Tb927.11.4900 WD40/YVTN repeat-like-containing protein, Trypanosoma brucei

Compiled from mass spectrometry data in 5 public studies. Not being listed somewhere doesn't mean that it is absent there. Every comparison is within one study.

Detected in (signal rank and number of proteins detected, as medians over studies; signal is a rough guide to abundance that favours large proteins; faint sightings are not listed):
  cultured cells [rank 740 of 3700 (4 studies, 480 to 840)]
  bloodstream form [rank 790 of 3900 (1 study)]

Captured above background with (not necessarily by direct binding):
  CARP3-BirA* proximity labelling vs control, in streptavidin pull-downs from Trypanosoma brucei bloodstream forms: 2.3x (n=3)